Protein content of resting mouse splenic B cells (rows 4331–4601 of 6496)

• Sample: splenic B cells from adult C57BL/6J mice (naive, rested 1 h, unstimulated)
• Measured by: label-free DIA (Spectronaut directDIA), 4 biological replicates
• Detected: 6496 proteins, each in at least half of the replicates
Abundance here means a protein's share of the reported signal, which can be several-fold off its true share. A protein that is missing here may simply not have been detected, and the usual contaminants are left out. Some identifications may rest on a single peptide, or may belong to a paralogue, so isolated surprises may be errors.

4331. Snx15 – Sorting nexin-15 — 11 ppm
4332. Sh3bgrl – Adapter Sh3bgrl — 11 ppm
4333. Hbs1l – HBS1-like protein — 11 ppm
4334. Cant1 – Soluble calcium-activated nucleotidase 1 — 11 ppm
4335. Gtpbp3 – 5-taurinomethyluridine-[tRNA] synthase subunit GTPB3, mitochondrial — 11 ppm
4336. Alg9 – Alpha-1,2-mannosyltransferase ALG9 — 11 ppm
4337. Slc30a5 – Proton-coupled zinc antiporter SLC30A5 — 11 ppm
4338. Armh3 – Armadillo-like helical domain-containing protein 3 — 11 ppm
4339. Tmem254 – Transmembrane protein 254 — 11 ppm
4340. Bckdk – Branched-chain alpha-ketoacid dehydrogenase kinase — 11 ppm
4341. Arfgap3 – ADP-ribosylation factor GTPase-activating protein 3 — 11 ppm
4342. Uap1 – UDP-N-acetylhexosamine pyrophosphorylase — 11 ppm
4343. Ccdc174 – Coiled-coil domain-containing protein 174 — 11 ppm
4344. Ccny – Cyclin-Y — 11 ppm
4345. Micos10 – MICOS complex subunit Mic10 — 11 ppm
4346. Elk4 – ETS domain-containing protein Elk-4 — 11 ppm
4347. Arl6ip6 – ADP-ribosylation factor-like protein 6-interacting protein 6 — 11 ppm
4348. Aptx – Aprataxin — 11 ppm
4349. Mrps11 – Small ribosomal subunit protein uS11m — 11 ppm
4350. Dtd1 – D-aminoacyl-tRNA deacylase 1 — 11 ppm
4351. Mroh1 – Maestro heat-like repeat-containing protein family member 1 — 11 ppm
4352. Wdr59 – GATOR2 complex protein WDR59 — 11 ppm
4353. St6gal1 – Beta-galactoside alpha-2,6-sialyltransferase 1 — 11 ppm
4354. Ptprcap – Protein tyrosine phosphatase receptor type C-associated protein — 11 ppm
4355. Elmod2 – ELMO domain-containing protein 2 — 11 ppm
4356. Hps3 – BLOC-2 complex member HPS3 — 11 ppm
4357. Eef1e1 – Eukaryotic translation elongation factor 1 epsilon-1 — 11 ppm
4358. Bbx – HMG box transcription factor BBX — 11 ppm
4359. Amacr – Alpha-methylacyl-CoA racemase — 11 ppm
4360. Mrpl57 – Large ribosomal subunit protein mL63 — 11 ppm
4361. Arhgap18 – Rho GTPase-activating protein 18 — 11 ppm
4362. Ifi30 – Gamma-interferon-inducible lysosomal thiol reductase — 11 ppm
4363. Ttc33 – Tetratricopeptide repeat protein 33 — 11 ppm
4364. Ankzf1 – tRNA endonuclease ANKZF1 — 11 ppm
4365. Vma12 – Vacuolar ATPase assembly protein VMA12 — 11 ppm
4366. Brms1l – Breast cancer metastasis-suppressor 1-like protein — 11 ppm
4367. Pgrmc1 – Membrane-associated progesterone receptor component 1 — 11 ppm
4368. Dvl2 – Segment polarity protein dishevelled homolog DVL-2 — 11 ppm
4369. Mmaa – Methylmalonic aciduria type A homolog, mitochondrial — 11 ppm
4370. Mrps28 – Small ribosomal subunit protein bS1m — 11 ppm
4371. Xxylt1 – Xyloside xylosyltransferase 1 — 11 ppm
4372. Bloc1s5 – Biogenesis of lysosome-related organelles complex 1 subunit 5 — 11 ppm
4373. Plekho1 – Pleckstrin homology domain-containing family O member 1 — 11 ppm
4374. Romo1 – Reactive oxygen species modulator 1 — 11 ppm
4375. Zer1 – Protein zer-1 homolog — 11 ppm
4376. Mrps21 – Small ribosomal subunit protein bS21m — 11 ppm
4377. Oxnad1 – Oxidoreductase NAD-binding domain-containing protein 1 — 11 ppm
4378. Jchain – Immunoglobulin J chain — 11 ppm
4379. Crbn – Protein cereblon — 11 ppm
4380. Vps8 – Vacuolar protein sorting-associated protein 8 homolog — 11 ppm
4381. Jmjd6 – Bifunctional arginine demethylase and lysyl-hydroxylase JMJD6 — 11 ppm
4382. Mrpl33 – Large ribosomal subunit protein bL33m — 11 ppm
4383. P2rx4 – P2X purinoceptor 4 — 11 ppm
4384. Arl6ip4 – ADP-ribosylation factor-like protein 6-interacting protein 4 — 11 ppm
4385. Brwd3 – Bromodomain and WD repeat-containing protein 3 — 11 ppm
4386. Guf1 – Translation factor Guf1, mitochondrial — 11 ppm
4387. Topbp1 – DNA topoisomerase 2-binding protein 1 — 11 ppm
4388. Hspa13 – Heat shock 70 kDa protein 13 — 11 ppm
4389. Alkbh3 – Alpha-ketoglutarate-dependent dioxygenase alkB homolog 3 — 11 ppm
4390. Zdhhc13 – Palmitoyltransferase ZDHHC13 — 11 ppm
4391. Tsen54 – tRNA-splicing endonuclease subunit Sen54 — 11 ppm
4392. Comtd1 – Catechol O-methyltransferase domain-containing protein 1 — 11 ppm
4393. Aurkaip1 – Small ribosomal subunit protein mS38 — 11 ppm
4394. Qtrt2 – Queuine tRNA-ribosyltransferase accessory subunit 2 — 11 ppm
4395. Ube2g1 – Ubiquitin-conjugating enzyme E2 G1 — 11 ppm
4396. Plch1 – 1-phosphatidylinositol 4,5-bisphosphate phosphodiesterase eta-1 — 11 ppm
4397. Ppfia1 – B2Ppfia1 protein — 11 ppm
4398. Cmss1 – Protein CMSS1 — 11 ppm
4399. Zftraf1 – Zinc finger TRAF-type-containing protein 1 — 11 ppm
4400. Usp16 – Ubiquitin carboxyl-terminal hydrolase 16 — 11 ppm
4401. Trappc10 – Trafficking protein particle complex subunit 10 — 11 ppm
4402. P10404 – MLV-related proviral Env polyprotein — 11 ppm
4403. Inpp5k – Inositol polyphosphate 5-phosphatase K — 11 ppm
4404. Pon3 – Serum paraoxonase/lactonase 3 — 11 ppm
4405. Zbtb8os – Protein archease — 11 ppm
4406. Git1 – ARF GTPase-activating protein GIT1 — 11 ppm
4407. Polr3e – DNA-directed RNA polymerase III subunit RPC5 — 11 ppm
4408. Lck – Proto-oncogene tyrosine-protein kinase LCK — 11 ppm
4409. Q8VE95 – UPF0598 protein C8orf82 homolog — 11 ppm
4410. Rnpc3 – RNA-binding region-containing protein 3 — 11 ppm
4411. Mrps14 – Small ribosomal subunit protein uS14m — 11 ppm
4412. Mrtfb – Myocardin-related transcription factor B — 11 ppm
4413. Thg1l – Probable tRNA(His) guanylyltransferase — 11 ppm
4414. Rdh13 – Retinol dehydrogenase 13 — 11 ppm
4415. Emc4 – ER membrane protein complex subunit 4 — 11 ppm
4416. Ankrd11 – Ankyrin repeat domain-containing protein 11 — 11 ppm
4417. Abracl – Costars family protein ABRACL — 11 ppm
4418. Slamf6 – SLAM family member 6 — 11 ppm
4419. Pls3 – Plastin-3 — 11 ppm
4420. Dph2 – 2-(3-amino-3-carboxypropyl)histidine synthase subunit 2 — 11 ppm
4421. Nlrx1 – NLR family member X1 — 11 ppm
4422. Derl2 – Derlin-2 — 11 ppm
4423. Rnf126 – E3 ubiquitin-protein ligase RNF126 — 11 ppm
4424. Dpy19l1 – Protein C-mannosyl-transferase DPY19L1 — 11 ppm
4425. Pinx1 – PIN2/TERF1-interacting telomerase inhibitor 1 — 11 ppm
4426. Med4 – Mediator of RNA polymerase II transcription subunit 4 — 11 ppm
4427. Scarb2 – Lysosome membrane protein 2 — 11 ppm
4428. Tcf25 – Ribosome quality control complex subunit TCF25 — 11 ppm
4429. Fra10ac1 – Protein FRA10AC1 homolog — 11 ppm
4430. Ncaph2 – Condensin-2 complex subunit H2 — 11 ppm
4431. Lyz1 – Lysozyme C-1 — 11 ppm
4432. Ap5z1 – AP-5 complex subunit zeta-1 — 11 ppm
4433. Telo2 – Telomere length regulation protein TEL2 homolog — 11 ppm
4434. Nsun4 – 5-cytosine rRNA methyltransferase NSUN4 — 11 ppm
4435. Wbp4 – WW domain-binding protein 4 — 11 ppm
4436. Polr1g – DNA-directed RNA polymerase I subunit RPA34 — 11 ppm
4437. Amfr – E3 ubiquitin-protein ligase AMFR — 11 ppm
4438. Uqcc2 – Ubiquinol-cytochrome c reductase complex assembly factor 2 — 11 ppm
4439. Cabin1 – B9Calcineurin binding protein 1 — 11 ppm
4440. Gnpda2 – Glucosamine-6-phosphate deaminase 2 — 11 ppm
4441. Banp – Protein BANP — 11 ppm
4442. Cbx4 – E3 SUMO-protein ligase CBX4 — 11 ppm
4443. Lclat1 – Lysocardiolipin acyltransferase 1 — 11 ppm
4444. Tmem131l – Transmembrane protein 131-like — 11 ppm
4445. Mthfd2 – Bifunctional methylenetetrahydrofolate dehydrogenase/cyclohydrolase, mitochondrial — 11 ppm
4446. Sirt6 – NAD-dependent protein deacylase sirtuin-6 — 11 ppm
4447. Ubap2 – Ubiquitin-associated protein 2 — 11 ppm
4448. Fcf1 – rRNA-processing protein FCF1 homolog — 11 ppm
4449. Trim59 – Tripartite motif-containing protein 59 — 11 ppm
4450. Pdcl – Phosducin-like protein — 11 ppm
4451. Pelo – Protein pelota homolog — 11 ppm
4452. C4b – Complement C4-B — 10 ppm
4453. Rnf214 – RING finger protein 214 — 10 ppm
4454. Clk3 – Dual specificity protein kinase CLK3 — 10 ppm
4455. Hpcal1 – Hippocalcin-like protein 1 — 10 ppm
4456. Pibf1 – E9Q6Progesterone immunomodulatory binding factor 1 — 10 ppm
4457. Map3k2 – Mitogen-activated protein kinase kinase kinase 2 — 10 ppm
4458. Mrfap1 – MORF4 family-associated protein 1 — 10 ppm
4459. Mrpl10 – Large ribosomal subunit protein uL10m — 10 ppm
4460. Ap1s2 – AP-1 complex subunit sigma-2 — 10 ppm
4461. Rab31 – Ras-related protein Rab-31 — 10 ppm
4462. Ccdc88b – Coiled-coil domain-containing protein 88B — 10 ppm
4463. Timm13 – Mitochondrial import inner membrane translocase subunit Tim13 — 10 ppm
4464. Gpatch4 – G patch domain-containing protein 4 — 10 ppm
4465. Asah1 – Acid ceramidase — 10 ppm
4466. Foxk2 – Forkhead box protein K2 — 10 ppm
4467. Usp38 – Ubiquitin carboxyl-terminal hydrolase 38 — 10 ppm
4468. Ugcg – Ceramide glucosyltransferase — 10 ppm
4469. Ndufb8 – NADH dehydrogenase [ubiquinone] 1 beta subcomplex subunit 8, mitochondrial — 10 ppm
4470. Abr – Active breakpoint cluster region-related protein — 10 ppm
4471. Nrbf2 – Nuclear receptor-binding factor 2 — 10 ppm
4472. Arih2 – E3 ubiquitin-protein ligase ARIH2 — 10 ppm
4473. Rbm15b – Putative RNA-binding protein 15B — 10 ppm
4474. Surf1 – Surfeit locus protein 1 — 10 ppm
4475. Polr3d – DNA-directed RNA polymerase III subunit RPC4 — 10 ppm
4476. Coq9 – Ubiquinone biosynthesis protein COQ9, mitochondrial — 10 ppm
4477. Unc119 – Protein unc-119 homolog A — 10 ppm
4478. Myd88 – Myeloid differentiation primary response protein MyD88 — 10 ppm
4479. Rpusd4 – Pseudouridylate synthase RPUSD4, mitochondrial — 10 ppm
4480. Mif – Macrophage migration inhibitory factor — 10 ppm
4481. Lipa – Lysosomal acid lipase/cholesteryl ester hydrolase — 10 ppm
4482. Ipo13 – Importin-13 — 10 ppm
4483. Rpl39 – Large ribosomal subunit protein eL39 — 10 ppm
4484. Npc1 – NPC intracellular cholesterol transporter 1 — 10 ppm
4485. Ankmy2 – Ankyrin repeat and MYND domain-containing protein 2 — 10 ppm
4486. Gpaa1 – GPI-anchor transamidase component GPAA1 — 10 ppm
4487. Poc1b – POC1 centriolar protein homolog B — 10 ppm
4488. Ell – RNA polymerase II elongation factor ELL — 10 ppm
4489. Trip4 – Activating signal cointegrator 1 — 10 ppm
4490. Fcsk – L-fucose kinase — 10 ppm
4491. Fndc3a – Fibronectin type-III domain-containing protein 3A — 10 ppm
4492. Mettl26 – Methyltransferase-like 26 — 10 ppm
4493. Cmtm7 – CKLF-like MARVEL transmembrane domain-containing protein 7 — 10 ppm
4494. C2cd5 – C2 domain-containing protein 5 — 10 ppm
4495. Eya3 – Protein phosphatase EYA3 — 10 ppm
4496. H6pd – GDH/6PGL endoplasmic bifunctional protein — 10 ppm
4497. Lrrc57 – Leucine-rich repeat-containing protein 57 — 10 ppm
4498. Rad54l2 – Helicase ARIP4 — 10 ppm
4499. Slc16a1 – Monocarboxylate transporter 1 — 10 ppm
4500. Nptn – Neuroplastin — 10 ppm
4501. Fbxo3 – F-box only protein 3 — 10 ppm
4502. Arhgap12 – Rho GTPase-activating protein 12 — 10 ppm
4503. Spn – Leukosialin — 10 ppm
4504. Shprh – E3 ubiquitin-protein ligase SHPRH — 10 ppm
4505. Kifbp – KIF-binding protein — 10 ppm
4506. Tmem263 – Transmembrane protein 263 — 10 ppm
4507. Pfdn5 – Prefoldin subunit 5 — 10 ppm
4508. Agfg2 – Arf-GAP domain and FG repeat-containing protein 2 — 10 ppm
4509. Slc30a7 – Zinc transporter 7 — 10 ppm
4510. Orc2 – Origin recognition complex subunit 2 — 10 ppm
4511. Cox16 – Cytochrome c oxidase assembly protein COX16 homolog, mitochondrial — 10 ppm
4512. Timm22 – Mitochondrial import inner membrane translocase subunit Tim22 — 9.9 ppm
4513. Mto1 – 5-taurinomethyluridine-[tRNA] synthase subunit MTO1, mitochondrial — 9.9 ppm
4514. Tmem201 – Transmembrane protein 201 — 9.9 ppm
4515. Ralgapa1 – Ral GTPase-activating protein subunit alpha-1 — 9.9 ppm
4516. Prkce – Protein kinase C epsilon type — 9.9 ppm
4517. Khdc4 – KH homology domain-containing protein 4 — 9.9 ppm
4518. Lias – Lipoyl synthase, mitochondrial — 9.9 ppm
4519. Kbtbd4 – Kelch repeat and BTB domain-containing protein 4 — 9.9 ppm
4520. Pacc1 – Proton-activated chloride channel — 9.9 ppm
4521. Ubr3 – E3 ubiquitin-protein ligase UBR3 — 9.8 ppm
4522. Mast4 – Microtubule-associated serine/threonine-protein kinase 4 — 9.8 ppm
4523. Gipc1 – PDZ domain-containing protein GIPC1 — 9.8 ppm
4524. Naga – Alpha-N-acetylgalactosaminidase — 9.8 ppm
4525. Fam98a – Protein FAM98A — 9.8 ppm
4526. Stam – Signal transducing adapter molecule 1 — 9.8 ppm
4527. Tfe3 – Transcription factor E3 — 9.8 ppm
4528. Stau1 – Double-stranded RNA-binding protein Staufen homolog 1 — 9.8 ppm
4529. Tmed8 – Protein TMED8 — 9.8 ppm
4530. Ltv1 – Protein LTV1 homolog — 9.8 ppm
4531. Nfx1 – Transcriptional repressor NF-X1 — 9.8 ppm
4532. Polr1d – DNA-directed RNA polymerases I and III subunit RPAC2 — 9.8 ppm
4533. Map3k7 – Mitogen-activated protein kinase kinase kinase 7 — 9.8 ppm
4534. Rimoc1 – RAB7A-interacting MON1-CCZ1 complex subunit 1 — 9.8 ppm
4535. Bsdc1 – BSD domain-containing protein 1 — 9.8 ppm
4536. Slc37a4 – A0A1L1Solute carrier family 37 (glucose-6-phosphate transporter), member 4 — 9.8 ppm
4537. Jagn1 – Protein jagunal homolog 1 — 9.8 ppm
4538. Acot8 – Acyl-coenzyme A thioesterase 8 — 9.8 ppm
4539. Arrdc1 – Arrestin domain-containing protein 1 — 9.7 ppm
4540. Cyb5r4 – Cytochrome b5 reductase 4 — 9.7 ppm
4541. Ralbp1 – RalA-binding protein 1 — 9.7 ppm
4542. Map2k7 – Dual specificity mitogen-activated protein kinase kinase 7 — 9.7 ppm
4543. Mtmr6 – Phosphatidylinositol-3,5-bisphosphate 3-phosphatase MTMR6 — 9.7 ppm
4544. Phactr4 – Phosphatase and actin regulator 4 — 9.7 ppm
4545. Ly86 – Lymphocyte antigen 86 — 9.7 ppm
4546. Ube2v2 – Ubiquitin-conjugating enzyme E2 variant 2 — 9.7 ppm
4547. Glul – Glutamine synthetase — 9.7 ppm
4548. Zfx – Zinc finger X-chromosomal protein — 9.7 ppm
4549. Tubgcp6 – Gamma-tubulin complex component 6 — 9.7 ppm
4550. Sec24a – Protein transport protein Sec24A — 9.7 ppm
4551. Crtc3 – CREB-regulated transcription coactivator 3 — 9.7 ppm
4552. Slc29a3 – Equilibrative nucleoside transporter 3 — 9.7 ppm
4553. Pigu – GPI-anchor transamidase component PIGU — 9.7 ppm
4554. Syne2 – Nesprin-2 — 9.7 ppm
4555. Fam120c – Constitutive coactivator of PPAR-gamma-like protein 2 — 9.6 ppm
4556. Cep128 – Centrosomal protein of 128 kDa — 9.6 ppm
4557. Akap11 – E9A kinase (PRKA) anchor protein 11 — 9.6 ppm
4558. Tank – TRAF family member-associated NF-kappa-B activator — 9.6 ppm
4559. Tecpr1 – Tectonin beta-propeller repeat-containing protein 1 — 9.6 ppm
4560. Znf771 – Zinc finger protein 771 — 9.6 ppm
4561. Micu1 – Calcium uptake protein 1, mitochondrial — 9.6 ppm
4562. Cd200 – OX-2 membrane glycoprotein — 9.6 ppm
4563. Copz1 – Coatomer subunit zeta-1 — 9.6 ppm
4564. Ddx3y – ATP-dependent RNA helicase DDX3Y — 9.6 ppm
4565. Cep152 – Centrosomal protein of 152 kDa — 9.5 ppm
4566. Ulk3 – Serine/threonine-protein kinase ULK3 — 9.5 ppm
4567. Elp4 – Elongator complex protein 4 — 9.5 ppm
4568. Taf11 – Transcription initiation factor TFIID subunit 11 — 9.5 ppm
4569. Ccdc43 – Coiled-coil domain-containing protein 43 — 9.5 ppm
4570. Zfc3h1 – B2Zinc finger, C3H1-type containing — 9.5 ppm
4571. Cdc123 – Translation initiation factor eIF2 assembly protein — 9.5 ppm
4572. Ube2f – NEDD8-conjugating enzyme UBE2F — 9.5 ppm
4573. Tnfaip8 – Tumor necrosis factor alpha-induced protein 8 — 9.5 ppm
4574. Pam16 – Mitochondrial import inner membrane translocase subunit TIM16 — 9.5 ppm
4575. Txndc17 – Thioredoxin domain-containing protein 17 — 9.5 ppm
4576. Cnih4 – Protein cornichon homolog 4 — 9.5 ppm
4577. Cdan1 – Codanin-1 — 9.5 ppm
4578. Slc12a9 – Solute carrier family 12 member 9 — 9.4 ppm
4579. Myadm – Myeloid-associated differentiation marker — 9.4 ppm
4580. Commd4 – COMM domain-containing protein 4 — 9.4 ppm
4581. Dennd1a – DENN domain-containing protein 1A — 9.4 ppm
4582. Parp10 – Protein mono-ADP-ribosyltransferase PARP10 — 9.4 ppm
4583. Mospd2 – Motile sperm domain-containing protein 2 — 9.4 ppm
4584. Spart – Spartin — 9.4 ppm
4585. Zfand2b – AN1-type zinc finger protein 2B — 9.4 ppm
4586. Hacd2 – Very-long-chain (3R)-3-hydroxyacyl-CoA dehydratase 2 — 9.4 ppm
4587. Mettl13 – eEF1A lysine and N-terminal methyltransferase — 9.4 ppm
4588. Atxn2 – Ataxin-2 — 9.4 ppm
4589. Znf280c – Zinc finger protein 280C — 9.4 ppm
4590. Ptpn9 – Tyrosine-protein phosphatase non-receptor type 9 — 9.4 ppm
4591. Glrx – Glutaredoxin-1 — 9.4 ppm
4592. Slc25a15 – Mitochondrial ornithine transporter 1 — 9.4 ppm
4593. Elof1 – Transcription elongation factor 1 homolog — 9.3 ppm
4594. Atp6v0c – V-type proton ATPase 16 kDa proteolipid subunit c — 9.3 ppm
4595. Zbtb33 – Transcriptional regulator Kaiso — 9.3 ppm
4596. Klf3 – Krueppel-like factor 3 — 9.3 ppm
4597. Cops8 – COP9 signalosome complex subunit 8 — 9.3 ppm
4598. Ubn1 – Ubinuclein-1 — 9.3 ppm
4599. Emc6 – ER membrane protein complex subunit 6 — 9.3 ppm
4600. Unk – RING finger protein unkempt homolog — 9.3 ppm
4601. Cdk1 – Cyclin-dependent kinase 1 — 9.3 ppm